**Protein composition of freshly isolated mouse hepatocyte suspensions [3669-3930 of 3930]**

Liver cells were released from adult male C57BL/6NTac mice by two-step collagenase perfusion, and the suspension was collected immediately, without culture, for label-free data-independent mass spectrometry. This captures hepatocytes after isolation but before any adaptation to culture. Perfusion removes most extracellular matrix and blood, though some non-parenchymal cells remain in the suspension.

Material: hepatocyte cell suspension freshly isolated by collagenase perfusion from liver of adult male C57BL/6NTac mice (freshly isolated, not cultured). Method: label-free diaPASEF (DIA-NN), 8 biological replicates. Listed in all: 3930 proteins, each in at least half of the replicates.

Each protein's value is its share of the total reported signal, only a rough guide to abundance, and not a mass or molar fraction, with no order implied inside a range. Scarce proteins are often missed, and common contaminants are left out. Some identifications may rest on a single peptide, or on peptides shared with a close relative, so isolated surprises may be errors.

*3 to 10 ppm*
Gene,Accession,Name
Abcb10,Q9JI39,"ATP-binding cassette sub-family B member 10, mitochondrial"
Adrm1,Q9JKV1,Proteasomal ubiquitin receptor ADRM1
Adsl,P54822,Adenylosuccinate lyase
Agfg2,Q80WC7,Arf-GAP domain and FG repeat-containing protein 2
Akr1b8,P45377,Aldose reductase-related protein 2
Ankle2,Q6P1H6,Ankyrin repeat and LEM domain-containing protein 2
Arfgef2,A2A5R2,Brefeldin A-inhibited guanine nucleotide-exchange protein 2
Arhgap29,Q8CGF1,Rho GTPase-activating protein 29
Arhgef1,Q61210,Rho guanine nucleotide exchange factor 1
Arpc2,Q9CVB6,Actin-related protein 2/3 complex subunit 2
Art4,Q9CRA0,Ecto-ADP-ribosyltransferase 4
Arvcf,P98203,Splicing regulator ARVCF
Ascc3,E9PZJ8,Activating signal cointegrator 1 complex subunit 3
Aspa,Q8R3P0,Aspartoacylase
Atf7,Q8R0S1,Cyclic AMP-dependent transcription factor ATF-7
Babam2,Q8K3W0,BRISC and BRCA1-A complex member 2
Baiap2l1,Q9DBJ3,BAR/IMD domain-containing adapter protein 2-like 1
Bcl2l11,O54918,Bcl-2-like protein 11
Becn1,O88597,Beclin-1
Camk2n1,Q6QWF9,Calcium/calmodulin-dependent protein kinase II inhibitor 1
Cask,O70589,Peripheral plasma membrane protein CASK
Ccdc126,Q8BIS8,Coiled-coil domain-containing protein 126
Ccdc174,Q3U155,Coiled-coil domain-containing protein 174
Ccdc28b,Q8CEG5,Coiled-coil domain-containing protein 28B
Ccnt1,Q9QWV9,Cyclin-T1
Ccnt2,Q7TQK0,Cyclin-T2
Cd14,P10810,Monocyte differentiation antigen CD14
Cd300a,Q6SJQ0,CMRF35-like molecule 8
Cebpe,Q6PZD9,CCAAT/enhancer-binding protein epsilon
Cep63,Q3UPP8,Centrosomal protein of 63 kDa
Cert1,Q9EQG9,Ceramide transfer protein
Cfb,P04186,Complement factor B
Cog2,Q921L5,Conserved oligomeric Golgi complex subunit 2
Coil,Q5SU73,Coilin
Colgalt1,Q8K297,Procollagen galactosyltransferase 1
Cops7a,Q9CZ04,COP9 signalosome complex subunit 7a
Coro1c,Q9WUM4,Coronin-1C
Cpeb4,Q7TN98,Cytoplasmic polyadenylation element-binding protein 4
Cpsf7,Q8BTV2,Cleavage and polyadenylation specificity factor subunit 7
Cspp1,B2RX88,Centrosome and spindle pole associated protein 1
Cyp4a12b/Cyp4a12a,A2A974,Cytochrome P450 4A12B
Dazap1,Q9JII5,DAZ-associated protein 1
Dcun1d1,Q9QZ73,DCN1-like protein 1
Derpc,P0CG14,Decreased expression in renal and prostate cancer protein
Dhx29,Q6PGC1,ATP-dependent RNA helicase DHX29
Dmac2l,Q9CRA7,"ATP synthase subunit s, mitochondrial"
Dmd,P11531,Dystrophin
Dnajc1,Q61712,DnaJ homolog subfamily C member 1
Dnajc7,Q9QYI3,DnaJ homolog subfamily C member 7
Dpp3,Q99KK7,Dipeptidyl peptidase 3
Dpysl2,O08553,Dihydropyrimidinase-related protein 2
Dtd2,Q8BHA3,D-aminoacyl-tRNA deacylase 2
Eefsec,Q9JHW4,Selenocysteine-specific elongation factor
Eftud2,O08810,116 kDa U5 small nuclear ribonucleoprotein component
Elac2,Q80Y81,Zinc phosphodiesterase ELAC protein 2
Epb41l1,Q9Z2H5,Band 4.1-like protein 1
Epb41l3,Q9WV92,Band 4.1-like protein 3
Ergic1,Q9DC16,Endoplasmic reticulum-Golgi intermediate compartment protein 1
F9,P16294,Coagulation factor IX
Fads1,Q920L1,Acyl-CoA (8-3)-desaturase
Fam120c,Q8C3F2,Constitutive coactivator of PPAR-gamma-like protein 2
Fam193a,Q8CGI1,Protein FAM193A
Fam219b,Q14DQ1,Protein FAM219B
Fkbp7,O54998,Peptidyl-prolyl cis-trans isomerase FKBP7
Fmod,P50608,Fibromodulin
Foxa2,P35583,Hepatocyte nuclear factor 3-beta
Foxa3,P35584,Hepatocyte nuclear factor 3-gamma
Fxr1,Q61584,RNA-binding protein FXR1
Gfus,P23591,GDP-L-fucose synthase
Glt1d1,A4FUP9,Glycosyltransferase 1 domain-containing protein 1
Gmeb1,Q9JL60,Glucocorticoid modulatory element-binding protein 1
Gmppa,Q922H4,Mannose-1-phosphate guanylyltransferase regulatory subunit alpha
Gpbp1,Q6NXH3,Vasculin
Gpcpd1,Q8C0L9,Glycerophosphocholine phosphodiesterase GPCPD1
Gse1,Q3U3C9,Genetic suppressor element 1
Gtf2e1,Q9D0D5,General transcription factor IIE subunit 1
H2-Q7/H2-Q9,P14429,"H-2 class I histocompatibility antigen, Q7 alpha chain"
Haus1,Q8BHX1,HAUS augmin-like complex subunit 1
Hip1r,Q9JKY5,Huntingtin-interacting protein 1-related protein
Hpgd,Q8VCC1,15-hydroxyprostaglandin dehydrogenase [NAD(+)]
Ift22,Q9DAI2,Intraflagellar transport protein 22 homolog
Igkv9-120,P01639,Immunoglobulin kappa chain variable 9-120
Irs2,P81122,Insulin receptor substrate 2
Kif13a,Q9EQW7,Kinesin-like protein KIF13A
Lgr4,A2ARI4,Leucine-rich repeat-containing G-protein coupled receptor 4
Lst1,O08843,Leukocyte-specific transcript 1 protein
Macir,Q8VEB3,Macrophage immunometabolism regulator
Manba,Q8K2I4,Beta-mannosidase
Micall1,Q8BGT6,MICAL-like protein 1
Mnt,O08789,Max-binding protein MNT
Mpdz,Q8VBX6,Multiple PDZ domain protein
Mplkip,Q9D011,M-phase-specific PLK1-interacting protein
Mrpl44,Q9CY73,Large ribosomal subunit protein mL44
Mrps12,O35680,Small ribosomal subunit protein uS12m
Mtnd4,P03911,NADH-ubiquinone oxidoreductase chain 4
Mtx2,O88441,Metaxin-2
Myh14,Q6URW6,Myosin-14
Mylk,Q6PDN3,"Myosin light chain kinase, smooth muscle"
Ndufaf7,Q9CWG8,"Protein arginine methyltransferase NDUFAF7, mitochondrial"
Niban1,Q3UW53,Protein Niban 1
Nln,Q91YP2,"Neurolysin, mitochondrial"
Npepps,Q11011,Puromycin-sensitive aminopeptidase
Nsun2,Q1HFZ0,RNA cytosine C(5)-methyltransferase NSUN2
Nt5e,Q61503,5'-nucleotidase
Ntm,Q99PJ0,Neurotrimin
Nup133,Q8R0G9,Nuclear pore complex protein Nup133
Odf2,A3KGV1,Outer dense fiber protein 2
Orm2/Orm1,P07361,Alpha-1-acid glycoprotein 2
Palm,Q9Z0P4,Paralemmin-1
Parg,O88622,Poly(ADP-ribose) glycohydrolase
Parp1,P11103,Poly [ADP-ribose] polymerase 1
Pars2,Q8CFI5,"Probable proline--tRNA ligase, mitochondrial"
Paxbp1,P58501,PAX3- and PAX7-binding protein 1
Pex11g,Q6P6M5,Peroxisomal membrane protein 11C
Pex16,Q91XC9,Peroxisomal membrane protein PEX16
Pfkm,P47857,"ATP-dependent 6-phosphofructokinase, muscle type"
Phka2,Q8BWJ3,"Phosphorylase b kinase regulatory subunit alpha, liver isoform"
Pi4k2a,Q2TBE6,Phosphatidylinositol 4-kinase type 2-alpha
Pid1,Q3UBG2,"PTB-containing, cubilin and LRP1-interacting protein"
Pla2g12a,Q9EPR2,Group XIIA secretory phospholipase A2
Plcb3,P51432,"1-phosphatidylinositol 4,5-bisphosphate phosphodiesterase beta-3"
Plpp3,Q99JY8,Phospholipid phosphatase 3
Pnpt1,Q8K1R3,"Polyribonucleotide nucleotidyltransferase 1, mitochondrial"
Ppan,Q91YU8,Suppressor of SWI4 1 homolog
Ppip5k2,Q6ZQB6,Inositol hexakisphosphate and diphosphoinositol-pentakisphosphate kinase 2
Ppp1r35,Q9D8C8,Protein phosphatase 1 regulatory subunit 35
Ppp6r2,Q8R3Q2,Serine/threonine-protein phosphatase 6 regulatory subunit 2
Prkra,Q9WTX2,Interferon-inducible double-stranded RNA-dependent protein kinase activator A
Prnp,P04925,Major prion protein
Prpf19,Q99KP6,Pre-mRNA-processing factor 19
Prpf40b,Q80W14,Pre-mRNA-processing factor 40 homolog B
Prpsap1,Q9D0M1,Phosphoribosyl pyrophosphate synthase-associated protein 1
Prune1,Q8BIW1,Exopolyphosphatase PRUNE1
Psd3,Q2PFD7,PH and SEC7 domain-containing protein 3
Psmg1,Q9JK23,Proteasome assembly chaperone 1
Ptpn18,Q61152,Tyrosine-protein phosphatase non-receptor type 18
Puf60,Q3UEB3,Poly(U)-binding-splicing factor PUF60
Q9D937,Q9D937,Uncharacterized protein C11orf98 homolog
Rabgap1l,A6H6A9,Rab GTPase-activating protein 1-like
Ranbp10,Q6VN19,Ran-binding protein 10
Rassf7,Q9DD19,Ras association domain-containing protein 7
Rc3h1,Q4VGL6,Roquin-1
Rfc1,P35601,Replication factor C subunit 1
Rhoc/Rhoa,Q62159,Rho-related GTP-binding protein RhoC
Rhog,P84096,Rho-related GTP-binding protein RhoG
rp9,P97762,Retinitis pigmentosa 9 protein homolog
Rps23,P62267,Small ribosomal subunit protein uS12
Rras/Rras2,P10833,Ras-related protein R-Ras
Rsl24d1,Q99L28,Probable ribosome biogenesis protein RLP24
Rsrp1,Q3UC65,Arginine/serine-rich protein 1
S100a4,P07091,Protein S100-A4
Seh1l,Q8R2U0,Nucleoporin SEH1
Sema4g,Q9WUH7,Semaphorin-4G
Setd2,E9Q5F9,Histone-lysine N-methyltransferase SETD2
Sf3b3,Q921M3,Splicing factor 3B subunit 3
Sf3b6,P59708,Splicing factor 3B subunit 6
Sh3bp1,P55194,SH3 domain-binding protein 1
Sh3bp5l,Q99LH9,SH3 domain-binding protein 5-like
Siglec12,Q91Y57,Sialic acid-binding Ig-like lectin 12
Sirt2,Q8VDQ8,NAD-dependent protein deacetylase sirtuin-2
Slc30a10,Q3UVU3,Calcium/manganese antiporter SLC30A10
Smagp,Q99KC7,Small cell adhesion glycoprotein
Smg9,Q9DB90,Nonsense-mediated mRNA decay factor SMG9
Smim11,Q99J19,Small integral membrane protein 11
Snrpn,P63163,Small nuclear ribonucleoprotein-associated protein N
Snx4,Q91YJ2,Sorting nexin-4
Snx6,Q6P8X1,Sorting nexin-6
Spice1,Q8C804,Spindle and centriole-associated protein 1
Spryd7,Q3TFQ1,SPRY domain-containing protein 7
Stat3,P42227,Signal transducer and activator of transcription 3
Steap4,Q923B6,Metalloreductase STEAP4
Sumf1,Q8R0F3,Formylglycine-generating enzyme
Supt7l,Q9CZV5,STAGA complex 65 subunit gamma
Svbp,Q99LQ4,Small vasohibin-binding protein
Tcf20,Q9EPQ8,Transcription factor 20
Tdrkh,Q80VL1,Tudor and KH domain-containing protein
Thoc2,B1AZI6,THO complex subunit 2
Tiam2,Q6ZPF3,Rho guanine nucleotide exchange factor TIAM2
Timm29,Q8BGX2,Mitochondrial import inner membrane translocase subunit Tim29
Tln2,Q71LX4,Talin-2
Tmem11,Q8BK08,"Transmembrane protein 11, mitochondrial"
Tmem35b,Q3U0Y2,Transmembrane protein 35B
Tmem43,Q9DBS1,Transmembrane protein 43
Tmprss6,Q9DBI0,Transmembrane protease serine 6
Tomm34,Q9CYG7,Mitochondrial import receptor subunit TOM34
Tprkb,Q8QZZ7,EKC/KEOPS complex subunit Tprkb
Trub1,Q8C0D0,Pseudouridylate synthase TRUB1
Ttyh3,Q6P5F7,Protein tweety homolog 3
Tuft1,O08970,Tuftelin
Umps,P13439,Uridine 5'-monophosphate synthase
Unc119b,Q8C4B4,Protein unc-119 homolog B
Vkorc1l1,Q6TEK5,Vitamin K epoxide reductase complex subunit 1-like protein 1
Vps45,P97390,Vacuolar protein sorting-associated protein 45
Wdr44,Q6NVE8,WD repeat-containing protein 44
Xaf1,Q5NBU8,XIAP-associated factor 1
Xrcc1,Q60596,DNA repair protein XRCC1
Xrcc6,P23475,X-ray repair cross-complementing protein 6
Yipf5,Q9EQQ2,Protein YIPF5
Znf22,Q9ERU3,Zinc finger protein 22

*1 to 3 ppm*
Gene name,Protein id,Protein name
Abitram,Q80ZQ9,Protein Abitram
Ankib1,Q6ZPS6,Ankyrin repeat and IBR domain-containing protein 1
Arhgap42,B2RQE8,Rho GTPase-activating protein 42
Atl3,Q91YH5,Atlastin-3
Bub3,Q9WVA3,Mitotic checkpoint protein BUB3
Bysl,O54825,Bystin
Cep85l,A0A1W2P884,Centrosomal protein of 85 kDa-like
Chd4,Q6PDQ2,Chromodomain-helicase-DNA-binding protein 4
Ciao1,Q99KN2,Probable cytosolic iron-sulfur protein assembly protein CIAO1
Ckap5,A2AGT5,Cytoskeleton-associated protein 5
Cops5,O35864,COP9 signalosome complex subunit 5
Crocc,Q8CJ40,Rootletin
Csf1,P07141,Macrophage colony-stimulating factor 1
Cys1,Q8R4T1,Cystin-1
Dbn1,Q9QXS6,Drebrin
Dlg3,P70175,Disks large homolog 3
Esyt1,Q3U7R1,Extended synaptotagmin-1
Fabp4,P04117,"Fatty acid-binding protein, adipocyte"
Fam174a,Q9D3L0,Membrane protein FAM174A
Fgl1,Q71KU9,Fibrinogen-like protein 1
Filip1l,Q6P6L0,Filamin A-interacting protein 1-like
Glyr1,Q922P9,Cytokine-like nuclear factor N-PAC
Gps1,Q99LD4,COP9 signalosome complex subunit 1
Hemk2,Q6SKR2,Methyltransferase HEMK2
Hs1bp3,Q3TC93,HCLS1-binding protein 3
Ifi204,P0DOV2,Interferon-activable protein 204
Ints4,Q8CIM8,Integrator complex subunit 4
Ipo11,Q8K2V6,Importin-11
Itga7,Q61738,Integrin alpha-7
Itgav,P43406,Integrin alpha-V
Kif21a,Q9QXL2,Kinesin-like protein KIF21A
Ltbp4,Q8K4G1,Latent-transforming growth factor beta-binding protein 4
Mfn1,Q811U4,Mitofusin-1
Mrpl30,Q9D7N6,Large ribosomal subunit protein uL30m
mt-Co3,P00416,Cytochrome c oxidase subunit 3
Nfkbib,Q60778,NF-kappa-B inhibitor beta
Prkaa1,Q5EG47,5'-AMP-activated protein kinase catalytic subunit alpha-1
Prodh2,Q8VCZ9,Hydroxyproline dehydrogenase
Ptpn11,P35235,Tyrosine-protein phosphatase non-receptor type 11
Pycard,Q9EPB4,Apoptosis-associated speck-like protein containing a CARD
Rbfox2/Rbfox1,Q8BP71,RNA binding protein fox-1 homolog 2
Rpap1,Q80TE0,RNA polymerase II-associated protein 1
Scimp,Q3UU41,SLP adapter and CSK-interacting membrane protein
Scyl1,Q9EQC5,N-terminal kinase-like protein
Serpina3n,Q91WP6,Serine protease inhibitor A3N
Serpinb6,Q60854,Serpin B6
Strip1,Q8C079,Striatin-interacting protein 1
Stx18,Q8VDS8,Syntaxin-18
Timm21,Q8CCM6,Mitochondrial import inner membrane translocase subunit Tim21
Tmem14c,Q9CQN6,Transmembrane protein 14C
Tmem176b,Q9R1Q6,Transmembrane protein 176B
Tmem186,Q9CR76,Transmembrane protein 186
Tmem51,Q99LG1,Transmembrane protein 51
Tnfaip8,Q921Z5,Tumor necrosis factor alpha-induced protein 8
Tob1,Q61471,Protein Tob1
Tom1l1,Q923U0,TOM1-like protein 1
Tp53bp1,P70399,TP53-binding protein 1
Tspan14,Q8QZY6,Tetraspanin-14
Utp3,Q9JI13,Something about silencing protein 10
Whamm,Q571B6,"WASP homolog-associated protein with actin, membranes and microtubules"
Xrcc5,P27641,X-ray repair cross-complementing protein 5
Yju2,Q9D6J3,Splicing factor YJU2

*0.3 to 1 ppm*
Gene,Protein id,Name
Cd84,Q18PI6,SLAM family member 5